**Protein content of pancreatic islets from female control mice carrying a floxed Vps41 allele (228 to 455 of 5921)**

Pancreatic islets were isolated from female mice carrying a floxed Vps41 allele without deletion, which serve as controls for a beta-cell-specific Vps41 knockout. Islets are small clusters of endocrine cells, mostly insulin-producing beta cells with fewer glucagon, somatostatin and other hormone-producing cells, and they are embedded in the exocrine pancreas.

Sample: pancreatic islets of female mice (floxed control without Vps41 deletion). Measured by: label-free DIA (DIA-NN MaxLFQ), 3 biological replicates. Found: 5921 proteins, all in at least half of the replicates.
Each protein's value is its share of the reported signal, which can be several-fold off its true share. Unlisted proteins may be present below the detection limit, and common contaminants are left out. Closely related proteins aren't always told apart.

rank	gene	description	share (%)
228	Cs	Citrate synthase, mitochondrial	0.075
229	Cltc	Clathrin heavy chain 1	0.075
230	Fh	Fumarate hydratase, mitochondrial	0.075
231	Atp6v0d1	V-type proton ATPase subunit d 1	0.075
232	Mthfd1	C-1-tetrahydrofolate synthase, cytoplasmic	0.075
233	Uba1	Ubiquitin-like modifier-activating enzyme 1	0.074
234	Rps27/Rps27l	Small ribosomal subunit protein eS27	0.074
235	Gnb2	Guanine nucleotide-binding protein G(I)/G(S)/G(T) subunit beta-2	0.074
236	Tmed10	Transmembrane emp24 domain-containing protein 10	0.074
237	Dstn	Destrin	0.074
238	Prkcsh	Glucosidase 2 subunit beta	0.074
239	Sec31a	Protein transport protein Sec31A	0.074
240	Rps8	Small ribosomal subunit protein eS8	0.073
241	Rpl22	Large ribosomal subunit protein eL22	0.073
242	Rpl18	Large ribosomal subunit protein eL18	0.073
243	Nme2	Nucleoside diphosphate kinase B	0.072
244	Abhd14b	Putative protein-lysine deacylase ABHD14B	0.072
245	Slc2a2	Solute carrier family 2, facilitated glucose transporter member 2	0.071
246	H1-5	Histone H1.5	0.071
247	Lgals3bp	Galectin-3-binding protein	0.071
248	Cox7a2	Cytochrome c oxidase subunit 7A2, mitochondrial	0.071
249	Hnrnpa1	Heterogeneous nuclear ribonucleoprotein A1	0.07
250	Rab2a/Rab2b	Ras-related protein Rab-2A	0.07
251	Sdha	Succinate dehydrogenase [ubiquinone] flavoprotein subunit, mitochondrial	0.07
252	Prdx3	Thioredoxin-dependent peroxide reductase, mitochondrial	0.07
253	Pck2	Phosphoenolpyruvate carboxykinase [GTP], mitochondrial	0.07
254	Rps20	Small ribosomal subunit protein uS10	0.07
255	Rpl13a	Large ribosomal subunit protein uL13	0.07
256	H2az1/H2az2	Histone H2A.Z	0.069
257	Srsf1	Serine/arginine-rich splicing factor 1	0.069
258	Eef1g	Elongation factor 1-gamma	0.069
259	Ogdh	2-oxoglutarate dehydrogenase complex component E1	0.069
260	Rpl7	Large ribosomal subunit protein uL30	0.068
261	Eef1d	Elongation factor 1-delta	0.068
262	Rpl17	Large ribosomal subunit protein uL22	0.068
263	Ctrb1	Chymotrypsinogen B	0.067
264	Lamp2	Lysosome-associated membrane glycoprotein 2	0.067
265	Anp32a	Acidic leucine-rich nuclear phosphoprotein 32 family member A	0.067
266	Gdi1	Rab GDP dissociation inhibitor alpha	0.067
267	Gstm1	Glutathione S-transferase Mu 1	0.067
268	Hspa9	Stress-70 protein, mitochondrial	0.066
269	Rac1/Rac2	Ras-related C3 botulinum toxin substrate 1	0.066
270	Actn3/Actn4/Actn1	Alpha-actinin-3	0.066
271	Krt8	Keratin, type II cytoskeletal 8	0.065
272	Cox5b	Cytochrome c oxidase subunit 5B, mitochondrial	0.064
273	Abracl	Costars family protein ABRACL	0.064
274	S100a11	Protein S100-A11	0.064
275	Gsr	Glutathione reductase, mitochondrial	0.064
276	Fkbp1a	Peptidyl-prolyl cis-trans isomerase FKBP1A	0.064
277	Atp6v1b2	V-type proton ATPase subunit B, brain isoform	0.064
278	Gpd2	Glycerol-3-phosphate dehydrogenase, mitochondrial	0.064
279	Srsf7	Serine/arginine-rich splicing factor 7	0.064
280	Gstp1/Gstp2	Glutathione S-transferase P 1	0.064
281	Copg1	Coatomer subunit gamma-1	0.063
282	Ywhab	14-3-3 protein beta/alpha	0.063
283	Pgrmc1	Membrane-associated progesterone receptor component 1	0.063
284	Atp5mg	ATP synthase F(0) complex subunit g, mitochondrial	0.063
285	Krt7	Keratin, type II cytoskeletal 7	0.063
286	Rpl11	Large ribosomal subunit protein uL5	0.063
287	Ran	GTP-binding nuclear protein Ran	0.062
288	Hnrnph1	Heterogeneous nuclear ribonucleoprotein H	0.062
289	Pgls	6-phosphogluconolactonase	0.062
290	Cycs	Cytochrome c, somatic	0.062
291	Rpl36	Large ribosomal subunit protein eL36	0.062
292	Ddt	D-dopachrome decarboxylase	0.062
293	Eif4a2/Eif4a1	Eukaryotic initiation factor 4A-II	0.062
294	Hint1	Adenosine 5'-monophosphoramidase HINT1	0.061
295	Rpl38	Large ribosomal subunit protein eL38	0.061
296	Adh1	Alcohol dehydrogenase 1	0.061
297	Ndufa13	NADH dehydrogenase [ubiquinone] 1 alpha subcomplex subunit 13	0.061
298	Ssr4	Translocon-associated protein subunit delta	0.061
299	Dnajc3	DnaJ homolog subfamily C member 3	0.061
300	Ivd	Isovaleryl-CoA dehydrogenase, mitochondrial	0.061
301	Hadha	Trifunctional enzyme subunit alpha, mitochondrial	0.061
302	Rps2	Small ribosomal subunit protein uS5	0.061
303	Cct8	T-complex protein 1 subunit theta	0.061
304	Aldh9a1	4-trimethylaminobutyraldehyde dehydrogenase	0.06
305	Atp6v0a1	V-type proton ATPase 116 kDa subunit a 1	0.06
306	Ckb	Creatine kinase B-type	0.06
307	Atp5f1d	ATP synthase F(1) complex subunit delta, mitochondrial	0.06
308	Arcn1	Coatomer subunit delta	0.06
309	Rhoc/Rhoa	Rho-related GTP-binding protein RhoC	0.06
310	Nucb2	Nucleobindin-2	0.06
311	Copb1	Coatomer subunit beta	0.059
312	Slc30a8	Proton-coupled zinc antiporter SLC30A8	0.059
313	Snd1	Staphylococcal nuclease domain-containing protein 1	0.059
314	Gnao1	Guanine nucleotide-binding protein G(o) subunit alpha	0.059
315	Arf5	ADP-ribosylation factor 5	0.059
316	Psmb1	Proteasome subunit beta type-1	0.059
317	Srsf2	Serine/arginine-rich splicing factor 2	0.059
318	Pcsk1	Neuroendocrine convertase 1	0.058
319	Impa1	Inositol monophosphatase 1	0.058
320	Uggt1	UDP-glucose:glycoprotein glucosyltransferase 1	0.057
321	Asah1	Acid ceramidase	0.057
322	Cplx2	Complexin-2	0.057
323	Eno2	Gamma-enolase	0.057
324	Lrrc59	Leucine-rich repeat-containing protein 59	0.057
325	Tufm	Elongation factor Tu, mitochondrial	0.057
326	Ndufb10	NADH dehydrogenase [ubiquinone] 1 beta subcomplex subunit 10	0.057
327	Rplp0	Large ribosomal subunit protein uL10	0.056
328	Tubb2a/Tubb2b	Tubulin beta-2A chain	0.056
329	Rpl8	Large ribosomal subunit protein uL2	0.056
330	Dpp7	Dipeptidyl peptidase 2	0.056
331	Akr1c13	Aldo-keto reductase family 1 member C13	0.056
332	Gnai2	Guanine nucleotide-binding protein G(i) subunit alpha-2	0.056
333	Lasp1	LIM and SH3 domain protein 1	0.056
334	Atp5pf	ATP synthase peripheral stalk subunit F6, mitochondrial	0.055
335	Ssr1	Translocon-associated protein subunit alpha	0.055
336	Pcbp1	Poly(rC)-binding protein 1	0.055
337	Rps7	Small ribosomal subunit protein eS7	0.055
338	Akr1b1	Aldo-keto reductase family 1 member B1	0.055
339	Rps11	Small ribosomal subunit protein uS17	0.055
340	Dad1	Dolichyl-diphosphooligosaccharide--protein glycosyltransferase subunit DAD1	0.054
341	Cd63	CD63 antigen	0.054
342	Ndufa4	Cytochrome c oxidase subunit NDUFA4	0.054
343	Atp1b1	Sodium/potassium-transporting ATPase subunit beta-1	0.054
344	Pam	Peptidyl-glycine alpha-amidating monooxygenase	0.053
345	Hnrnpc	Heterogeneous nuclear ribonucleoproteins C1/C2	0.053
346	Stip1	Stress-induced-phosphoprotein 1	0.053
347	Anxa4	Annexin A4	0.053
348	Gmppb	Mannose-1-phosphate guanylyltransferase catalytic subunit beta	0.053
349	Atp5me	ATP synthase F(0) complex subunit e, mitochondrial	0.052
350	Rpl23	Large ribosomal subunit protein uL14	0.052
351	Lamp1	Lysosome-associated membrane glycoprotein 1	0.052
352	Prkaca/Prkacb	cAMP-dependent protein kinase catalytic subunit alpha	0.052
353	Ndufs1	NADH-ubiquinone oxidoreductase 75 kDa subunit, mitochondrial	0.052
354	Psma6	Proteasome subunit alpha type-6	0.052
355	Arpc5	Actin-related protein 2/3 complex subunit 5	0.051
356	Glrx	Glutaredoxin-1	0.051
357	Rpl15	Large ribosomal subunit protein eL15	0.051
358	Rab3d	Ras-related protein Rab-3D	0.051
359	Pura	Transcriptional activator protein Pur-alpha	0.051
360	Actn4	Alpha-actinin-4	0.051
361	Myl6	Myosin light polypeptide 6	0.051
362	Ak1	Adenylate kinase isoenzyme 1	0.05
363	Esd	S-formylglutathione hydrolase	0.05
364	Syp	Synaptophysin	0.05
365	Anp32b	Acidic leucine-rich nuclear phosphoprotein 32 family member B	0.05
366	Atp1a1	Sodium/potassium-transporting ATPase subunit alpha-1	0.05
367	Acp1	Low molecular weight phosphotyrosine protein phosphatase	0.05
368	Pdhb	Pyruvate dehydrogenase E1 component subunit beta, mitochondrial	0.05
369	Cotl1	Coactosin-like protein	0.05
370	Cct3	T-complex protein 1 subunit gamma	0.05
371	Ndufs3	NADH dehydrogenase [ubiquinone] iron-sulfur protein 3, mitochondrial	0.05
372	Uqcrc1	Cytochrome b-c1 complex subunit 1, mitochondrial	0.05
373	Sod2	Superoxide dismutase [Mn], mitochondrial	0.049
374	Gars1	Glycine--tRNA ligase	0.049
375	Ppib	Peptidyl-prolyl cis-trans isomerase B	0.049
376	Selenof	Selenoprotein F	0.049
377	Rnh1	Ribonuclease inhibitor	0.049
378	Spock2	Testican-2	0.049
379	Preb	Guanine nucleotide-exchange factor SEC12	0.049
380	Acot13	Acyl-coenzyme A thioesterase 13	0.049
381	Pafah1b2	Platelet-activating factor acetylhydrolase IB subunit alpha2	0.049
382	Atp5pb	ATP synthase peripheral stalk subunit b, mitochondrial	0.048
383	Cdc42	Cell division control protein 42 homolog	0.048
384	Ddx39b	Spliceosome RNA helicase Ddx39b	0.048
385	Ndufa2	NADH dehydrogenase [ubiquinone] 1 alpha subcomplex subunit 2	0.048
386	Pgk2/Pgk1	Phosphoglycerate kinase 2	0.048
387	Tmed2	Transmembrane emp24 domain-containing protein 2	0.048
388	Cand1	Cullin-associated NEDD8-dissociated protein 1	0.048
389	Lmnb1	Lamin-B1	0.048
390	Cox7c	Cytochrome c oxidase subunit 7C, mitochondrial	0.048
391	Psma3	Proteasome subunit alpha type-3	0.048
392	Psma7	Proteasome subunit alpha type-7	0.048
393	Tm9sf4	Transmembrane 9 superfamily member 4	0.048
394	Cela1	Chymotrypsin-like elastase family member 1	0.047
395	Tpd52	Tumor protein D52	0.047
396	Pcbp2	Poly(rC)-binding protein 2	0.047
397	Sqor	Sulfide:quinone oxidoreductase, mitochondrial	0.047
398	Nipsnap2	Protein NipSnap homolog 2	0.047
399	Bpnt1	3'(2'),5'-bisphosphate nucleotidase 1	0.047
400	Sars1	Serine--tRNA ligase, cytoplasmic	0.047
401	Ywhah	14-3-3 protein eta	0.047
402	Wdr1	WD repeat-containing protein 1	0.047
403	Rpl10	Large ribosomal subunit protein uL16	0.046
404	Banf1	Barrier-to-autointegration factor	0.046
405	Vapb	Vesicle-associated membrane protein-associated protein B	0.046
406	Fus	RNA-binding protein FUS	0.046
407	Nsf	Vesicle-fusing ATPase	0.046
408	Uqcrb	Cytochrome b-c1 complex subunit 7	0.046
409	Rpl21	Large ribosomal subunit protein eL21	0.046
410	Rpl24	Large ribosomal subunit protein eL24	0.046
411	Usp5	Ubiquitin carboxyl-terminal hydrolase 5	0.045
412	Arl8a/Arl8b	ADP-ribosylation factor-like protein 8A	0.045
413	Skp1	S-phase kinase-associated protein 1	0.045
414	Cela2a	Chymotrypsin-like elastase family member 2A	0.045
415	Napa	Alpha-soluble NSF attachment protein	0.045
416	Rpn2	Dolichyl-diphosphooligosaccharide--protein glycosyltransferase subunit 2	0.044
417	Phb1	Prohibitin 1	0.044
418	Taldo1	Transaldolase	0.044
419	Sec23b	Protein transport protein Sec23B	0.044
420	Glo1	Lactoylglutathione lyase	0.044
421	Anxa7	Annexin A7	0.044
422	Psme1	Proteasome activator complex subunit 1	0.044
423	Naca	Nascent polypeptide-associated complex subunit alpha, muscle-specific form	0.043
424	Cnpy2	Protein canopy homolog 2	0.043
425	Sucla2	Succinate--CoA ligase [ADP-forming] subunit beta, mitochondrial	0.043
426	Ctsd	Cathepsin D	0.043
427	Uqcrfs1	Cytochrome b-c1 complex subunit Rieske, mitochondrial	0.043
428	Rph3al	Rab effector Noc2	0.042
429	Ppp2cb/Ppp2ca	Serine/threonine-protein phosphatase 2A catalytic subunit beta isoform	0.042
430	Uso1	General vesicular transport factor p115	0.042
431	Atp6v1g1	V-type proton ATPase subunit G 1	0.042
432	Pdap1	28 kDa heat- and acid-stable phosphoprotein	0.042
433	Rps15a	Small ribosomal subunit protein uS8	0.042
434	Tagln3/Tagln2	Transgelin-3	0.042
435	Arhgap1	Rho GTPase-activating protein 1	0.041
436	Trim28	Transcription intermediary factor 1-beta	0.041
437	Crip1	Cysteine-rich protein 1	0.041
438	Atp5f1e	ATP synthase F(1) complex subunit epsilon, mitochondrial	0.041
439	Immt	MICOS complex subunit Mic60	0.041
440	Auh	Methylglutaconyl-CoA hydratase, mitochondrial	0.041
441	Rab1a	RAB1A, member RAS oncogene family	0.041
442	Vapa	Vesicle-associated membrane protein-associated protein A	0.041
443	Txn	Thioredoxin	0.041
444	Ncl	Nucleolin	0.041
445	Cbr1	Carbonyl reductase [NADPH] 1	0.041
446	Vim	Vimentin	0.041
447	Stt3a	Dolichyl-diphosphooligosaccharide--protein glycosyltransferase subunit STT3A	0.041
448	Rtn3	Reticulon-3	0.04
449	Slc25a1	Tricarboxylate transport protein, mitochondrial	0.04
450	Samm50	Sorting and assembly machinery component 50 homolog	0.04
451	Hm13	Signal peptide peptidase	0.04
452	Rps29	Small ribosomal subunit protein uS14	0.04
453	Sub1	Activated RNA polymerase II transcriptional coactivator p15	0.04
454	Ndufv1	NADH dehydrogenase [ubiquinone] flavoprotein 1, mitochondrial	0.04
455	Snrpd2	Small nuclear ribonucleoprotein Sm D2	0.04